Sus scrofa DPP9 (Dipeptidyl peptidase 9)

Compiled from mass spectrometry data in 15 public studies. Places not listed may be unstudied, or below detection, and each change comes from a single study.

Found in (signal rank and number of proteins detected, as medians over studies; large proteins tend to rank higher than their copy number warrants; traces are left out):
skeletal muscle; no. 1500 of 3000 (1 study)
stomach pylorus; no. 1700 of 3000 (1 study)
IPEC-J2 cells (Sus scrofa with Salmonella enterica); no. 1400 of 2100 (1 study)
stomach fundus; no. 1500 of 2400 (1 study)
anterior pituitary cells; no. 2500 of 6400 (1 study)
pituitary gland; no. 2500 of 6400 (1 study)
cecum; no. 2000 of 3500 (1 study)
liver; no. 2600 of 5600 (1 study)
pancreas; no. 2800 of 6500 (2 studies, 2700 to 2800)
pancreatic ductal organoids; no. 3200 of 8300 (1 study)
duodenum; no. 2100 of 3500 (1 study)
caudate nucleus; no. 2700 of 5100 (1 study)
longissimus dorsi muscle; no. 2800 of 5100 (1 study)
endometrium; no. 2800 of 5100 (1 study)
right atrium; no. 3000 of 5200 (1 study)
left ventricle; no. 3000 of 5000 (1 study)
cerebral cortex; no. 3000 of 4600 (1 study)
left atrium; no. 3400 of 5200 (1 study)
right ventricle; no. 3300 of 5000 (1 study)
lung; no. 3200 of 4600 (1 study)
lung; no. 3900 of 6100 (1 study)

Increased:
longissimus dorsi muscle of large-body Lijiang pigs; 6 months vs 0 months old, large-body Lijiang pigs: 1.7x (n=3)
longissimus dorsi muscle of small-body Lijiang pigs; 6 months vs 0 months old, small-body Lijiang pigs: 2.1x (n=3)